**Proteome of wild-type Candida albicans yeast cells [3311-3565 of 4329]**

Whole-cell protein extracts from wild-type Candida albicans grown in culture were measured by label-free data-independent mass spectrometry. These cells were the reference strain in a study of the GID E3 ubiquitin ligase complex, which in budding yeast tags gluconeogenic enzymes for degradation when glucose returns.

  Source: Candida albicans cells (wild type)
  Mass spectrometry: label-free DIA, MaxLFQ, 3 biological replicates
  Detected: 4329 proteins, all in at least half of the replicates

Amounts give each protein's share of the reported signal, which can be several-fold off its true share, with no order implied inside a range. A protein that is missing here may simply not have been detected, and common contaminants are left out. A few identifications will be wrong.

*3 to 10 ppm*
  Transcriptional regulator ADR1 (ADR1)
  dolichyl-phosphate beta-glucosyltransferase (ALG5)
  UDP-N-acetylglucosamine--dolichyl-phosphate N-acetylglucosaminephosphotransferase (ALG7)
  DNA-(Apurinic or apyrimidinic site) lyase (APN2)
  Amino-acid acetyltransferase, mitochondrial (ARG2)
  Asr1p (ASR1)
  Iron-sulfur clusters transporter ATM1, mitochondrial (ATM1)
  Ato2p (ATO2)
  Bas1p (BAS1)
  25S rRNA adenine-N(1) methyltransferase (BMT2)
  Beta-mannosyltransferase 6 (BMT6)
  Kynurenine formamidase (BNA7)
  Formin BNR1 (BNR1)
  Bph1p (BPH1)
  ATP-dependent RNA helicase (BRR2)
  Farnesyltranstransferase (BTS1)
  Ras family guanine nucleotide exchange factor (BUD5)
  Protein BZZ1 (BZZ1)
  TFIIH complex kinase subunit (CAALFM_C101820CA)
  Cytochrome b5 heme-binding domain-containing protein (CAALFM_C102030CA)
  Ubiquitin thioesterase OTU (CAALFM_C102440CA)
  Mitochondrial distribution and morphology protein 31 (CAALFM_C102960CA)
  TTI1 N-terminal TPR domain-containing protein (CAALFM_C103630WA)
  Cyclin-like domain-containing protein (CAALFM_C104090CA)
  CinA C-terminal domain-containing protein (CAALFM_C104220CA)
  Dilute domain-containing protein (CAALFM_C104860WA)
  PAQR-type receptor (CAALFM_C105010CA)
  Replication termination factor 2 (CAALFM_C105800CA)
  Serine/threonine protein kinase (CAALFM_C106360WA)
  Major facilitator superfamily (MFS) profile domain-containing protein (CAALFM_C106510CA)
  Uncharacterized protein (CAALFM_C106640CA)
  CCR4-NOT core subunit (CAALFM_C106910CA)
  Uncharacterized protein (CAALFM_C107400CA)
  VASt domain-containing protein (CAALFM_C107440WA)
  Uncharacterized protein (CAALFM_C108700WA)
  U2 snRNP complex subunit (CAALFM_C108890CA)
  Methyltransferase type 11 domain-containing protein (CAALFM_C110310WA)
  Fibronectin type-III domain-containing protein (CAALFM_C110440WA)
  Uncharacterized protein (CAALFM_C110540CA)
  Uncharacterized protein (CAALFM_C111910WA)
  Uncharacterized protein (CAALFM_C112070CA)
  Membrane protein TMS1 (CAALFM_C112580WA)
  Uncharacterized protein (CAALFM_C113820CA)
  Uncharacterized protein (CAALFM_C114520WA)
  J-type chaperone (CAALFM_C200290WA)
  AB hydrolase-1 domain-containing protein (CAALFM_C200740CA)
  General transcription and DNA repair factor IIH (CAALFM_C201490CA)
  Phosphoprotein phosphatase (CAALFM_C203780CA)
  Mitochondrial thiamine pyrophosphate carrier 1 (CAALFM_C204180CA)
  Gluconokinase (CAALFM_C204340CA)
  Uncharacterized protein (CAALFM_C204520CA)
  CID domain-containing protein (CAALFM_C205910WA)
  Uncharacterized protein (CAALFM_C206030WA)
  SWIM-type domain-containing protein (CAALFM_C209100CA)
  PCI domain-containing protein (CAALFM_C209560CA)
  Mitochondrial thiamine pyrophosphate carrier 1 (CAALFM_C209610WA)
  Protein disulfide isomerase (CAALFM_C209620WA)
  Uncharacterized protein (CAALFM_C209870WA)
  Transcription initiation factor TFIID subunit 8 (CAALFM_C210680WA)
  DUF4484 domain-containing protein (CAALFM_C300160CA)
  Rhomboid protease (CAALFM_C302030WA)
  PCI domain-containing protein (CAALFM_C303540WA)
  Uncharacterized protein (CAALFM_C304120CA)
  Chloride channel protein (CAALFM_C304360WA)
  Calcium permeable stress-gated cation channel 1 (CAALFM_C304720CA)
  Protein MAM3 (CAALFM_C305410WA)
  25S rRNA (Uracil2634-N3)-methyltransferase (CAALFM_C305860CA)
  NADH/NAD(+) kinase (CAALFM_C306110CA)
  CAP-Gly domain-containing protein (CAALFM_C307770CA)
  Uncharacterized protein (CAALFM_C400050WA)
  RING-type domain-containing protein (CAALFM_C400470CA)
  Phosphatase (CAALFM_C400580WA)
  Uncharacterized protein (CAALFM_C401970WA)
  ABC1 atypical kinase-like domain-containing protein (CAALFM_C402160CA)
  Uncharacterized protein (CAALFM_C402340WA)
  Thioredoxin domain-containing protein (CAALFM_C402450WA)
  FAD/NAD(P)-binding domain-containing protein (CAALFM_C403190WA)
  UBX domain-containing protein (CAALFM_C403920WA)
  Calnexin (CAALFM_C404090CA)
  Nucleotide diphosphatase/phosphodiesterase (CAALFM_C405980CA)
  Cytidine deaminase (CAALFM_C406860CA)
  Uncharacterized protein (CAALFM_C500400CA)
  Uncharacterized protein (CAALFM_C501710CA)
  Protoheme IX farnesyltransferase, mitochondrial (CAALFM_C502040WA)
  Uncharacterized protein (CAALFM_C502510CA)
  Uncharacterized protein (CAALFM_C502520WA)
  Enoyl reductase (ER) domain-containing protein (CAALFM_C502690WA)
  Sm protein F (CAALFM_C503110CA)
  t-SNARE affecting a late Golgi compartment protein 1 (CAALFM_C504150CA)
  Uncharacterized protein (CAALFM_C504890CA)
  Protein-lysine N-methyltransferase (CAALFM_C505150CA)
  Calcineurin-like phosphoesterase domain-containing protein (CAALFM_C505210WA)
  AB hydrolase-1 domain-containing protein (CAALFM_C600250WA)
  RNA polymerase II subunit B1 CTD phosphatase RPAP2 homolog (CAALFM_C600700CA)
  Acyltransferase (CAALFM_C601300WA)
  Phosphatidylglycerol phospholipase (CAALFM_C602420WA)
  Uncharacterized protein (CAALFM_C602810CA)
  Arrestin C-terminal-like domain-containing protein (CAALFM_C603180CA)
  RNA polymerase I termination factor (CAALFM_C603550CA)
  DUF3074 domain-containing protein (CAALFM_C603590CA)
  ADIPOR-like receptor IZH3 (CAALFM_C603800CA)
  U2 snRNP complex subunit (CAALFM_C603910CA)
  Chloride channel protein (CAALFM_C604370WA)
  Transcriptional protein SWT1 (CAALFM_C700600CA)
  BTB domain-containing protein (CAALFM_C701040CA)
  Uncharacterized protein (CAALFM_C701490WA)
  Uncharacterized protein (CAALFM_C701930CA)
  PHD-type domain-containing protein (CAALFM_C702110WA)
  non-specific serine/threonine protein kinase (CAALFM_C702220CA)
  Uncharacterized protein (CAALFM_C702850WA)
  RNA polymerase II assembly factor Rtp1 C-terminal domain-containing protein (CAALFM_C704150WA)
  Uncharacterized protein (CAALFM_CR00110WA)
  Uncharacterized protein (CAALFM_CR01380WA)
  C3HC-type domain-containing protein (CAALFM_CR01670WA)
  G-patch domain-containing protein (CAALFM_CR01710WA)
  25S rRNA (Uracil2843-N3)-methyltransferase (CAALFM_CR01780WA)
  J protein JJJ1 (CAALFM_CR03240CA)
  C3H1-type domain-containing protein (CAALFM_CR03310CA)
  Mismatch repair ATPase (CAALFM_CR04120CA)
  Palmitoyl-protein thioesterase 1 (CAALFM_CR04490CA)
  Uncharacterized protein (CAALFM_CR04940WA)
  Cation efflux protein transmembrane domain-containing protein (CAALFM_CR06230WA)
  Ribosome biosynthesis protein (CAALFM_CR06980WA)
  Uncharacterized protein (CAALFM_CR07570WA)
  Protein kinase domain-containing protein (CAALFM_CR07700WA)
  DNA-dependent ATPase (CAALFM_CR07910CA)
  C2H2-type domain-containing protein (CAALFM_CR08410WA)
  Ubiquitin-protein ligase (CAALFM_CR08650CA)
  Uncharacterized protein (CAALFM_CR09070CA)
  Thiaminase-2/PQQC domain-containing protein (CAALFM_CR09350CA)
  Leucine-rich repeat-containing protein (CAALFM_CR09410WA)
  Uncharacterized protein (CAALFM_CR09560CA)
  Uncharacterized protein (CAALFM_CR09810WA)
  Spp2/MOS2 G-patch domain-containing protein (CAALFM_CR10430CA)
  Telomere length regulation protein ELG1 (CAALFM_CR10440WA)
  Cac2p (CAC2)
  Iron-sulfur cluster assembly factor IBA57 homolog, mitochondrial (CAF17)
  Cu(2+)-transporting P-type ATPase (CCC2)
  Cell division control protein 25 (CDC25)
  non-specific serine/threonine protein kinase (CDC7)
  Pre-mRNA-splicing factor CEF1 (CEF1)
  3-oxoacyl-[acyl-carrier-protein] synthase (CEM1)
  Cytosolic Fe-S cluster assembly factor CFD1 (CFD1)
  Cip1p (CIP1)
  Cytochrome c oxidase assembly protein COX19 (COX19)
  2',3'-cyclic-nucleotide 3'-phosphodiesterase (CPD1)
  Ctf8p (CTF8)
  Pre-mRNA-splicing factor CWC15 (CWC15)
  DASH complex subunit DAD2 (DAD2)
  Dao1p (DAO1)
  Protein serine/threonine kinase activating protein (DBF4)
  2-(3-amino-3-carboxypropyl)histidine synthase subunit 1 (DPH1)
  Dodecenoyl-CoA isomerase (ECI1)
  Alpha/beta hydrolase family protein (ECM18)
  3-hydroxyisobutyryl-CoA hydrolase (EHD3)
  non-specific serine/threonine protein kinase (ENV7)
  Enhancer of polycomb-like protein 1 (EPL1)
  Erd1p (ERD1)
  Glucan 1,3-beta-glucosidase 2 (EXG2)
  Fork-head transcriptional regulator 2 (FKH2)
  Flc3p (FLC3)
  non-specific serine/threonine protein kinase (FPK1)
  non-specific serine/threonine protein kinase (FUN31)
  Amino-acid permease GAP5 (GAP5)
  Golgi to ER traffic protein 1 (GET1)
  Chromatin-modulating protein (GIN1)
  Phosphoglycerate mutase (GPM2)
  Gpr1p (GPR1)
  Glutamyl-tRNA(Gln) amidotransferase subunit F, mitochondrial (GTF1)
  Hap5p (HAP5)
  Protein HIR2 (HIR2)
  Hit1p (HIT1)
  Hnm1p (HNM1)
  N-acetylglucosamine kinase 1 (HXK1)
  Isoamyl acetate-hydrolyzing esterase (IAH1)
  Induced during hyphae development protein 1 (IHD1)
  Increased recombination centers protein 6 (IRC6)
  Inositol phosphosphingolipid phospholipase (ISC1)
  COP9 signalosome complex subunit 5 (JAB1)
  non-specific serine/threonine protein kinase (KIN3)
  Kinesin-like protein (KIP1)
  Ubiquitin-binding TORC1 subunit (KOG1)
  Cysteine proteinase 1, mitochondrial (LAP3)
  rRNA-processing protein (LAS1)
  Mitochondrial thiamine pyrophosphate carrier 1 (LEU5)
  Aldo-keto reductase superfamily protein (LPG20)
  Protein phosphatase regulator (LPI9)
  [acyl-carrier-protein] S-malonyltransferase (MCT1)
  Med3p (MED3)
  Mediator of RNA polymerase II transcription subunit 4 (MED4)
  Maintenance of mitochondrial morphology protein 1 (MMM1)
  Putative alpha-1,3-mannosyltransferase MNN14 (MNN14)
  ATP-dependent DNA helicase MPH1 (MPH1)
  Mitochondrial thiamine pyrophosphate carrier 1 (MRS4)
  Uncharacterized protein (MSC3)
  DNA mismatch repair protein MSH3 (MSH3)
  MIND complex subunit (MTW1)
  Peptide alpha-N-acetyltransferase complex B subunit (NAA20)
  Sphingolipid transporter (NCR1)
  Ngs1p (NGS1)
  MIND complex subunit (NSL1)
  PH domain-containing protein (OPY1)
  Oxidation resistance protein 1 (OXR1)
  Protein PBN1 (PBN1)
  Pdr6p (PDR6)
  Glutamyl-tRNA(Gln) amidotransferase subunit B, mitochondrial (PET112)
  Pex8p (PEX8)
  Pho81p (PHO81)
  Serine/threonine-protein kinase PKH2 (PKH2)
  Peptide-N(4)-(N-acetyl-beta-glucosaminyl)asparagine amidase (PNG1)
  U4/U6-U5 snRNP complex subunit (PRP4)
  proline--tRNA ligase (PRS)
  Put3p (PUT3)
  MFS antiporter QDR2 (QDR2)
  N(6)-L-threonylcarbamoyladenine synthase (QRI7)
  DNA repair protein (RAD16)
  SsDNA endodeoxyribonuclease (RAD2)
  pH-response regulator protein palA/RIM20 (RIM20)
  Ribonuclease (RNH35)
  Ribonucleoside-diphosphate reductase (RNR3)
  DNA-directed RNA polymerases I, II, and III subunit RPABC2 (RPO26)
  Histone acetyltransferase RTT109 (RTT109)
  Scp1p (SCP1)
  Bifunctional glycerol-3-phosphate/glycerone-phosphate O-acyltransferase (SCT2)
  Sdc1p (SDC1)
  Histone-lysine N-methyltransferase, H3 lysine-4 specific (SET1)
  Transcription factor SFL2 (SFL2)
  glucan 1,4-alpha-glucosidase (SGA1)
  Uncharacterized protein (SIP3)
  diphosphoinositol-polyphosphate diphosphatase (SIW14)
  Sng3p (SNG3)
  Spindle pole body component (SPC97)
  Nem1-Spo7 phosphatase regulatory subunit (SPO7)
  Transcriptional regulator STP2 (STP2)
  V-type proton ATPase subunit a (STV1)
  Pre-mRNA-splicing factor SYF2 (SYF2)
  Transcription activator TEC1 (TEC1)
  Transcription factor TFIIE subunit (TFA1)
  Tip41p (TIP41)
  N-(5'-phosphoribosyl)anthranilate isomerase (TRP1)
  SUMO protease (ULP3)
  Uracil-DNA glycosylase (UNG1)
  Sterol uptake control protein 2 (UPC2)
  Uncharacterized protein (VHR1)
  Chromatin modification-related protein EAF1 (VID21)
  Probable vacuolar protein sorting-associated protein 16 homolog (VPS16)
  ESCRT-III subunit protein (VPS24)
  Actin-binding protein (WAL1)
  Wor4p (WOR4)
  Protein AF-9 homolog (YAF9)
  Chromatin modification-related protein YNG2 (YNG2)
  ZCF17
  ZCF2
  ZCF29
  Probable quinone oxidoreductase (ZTA1)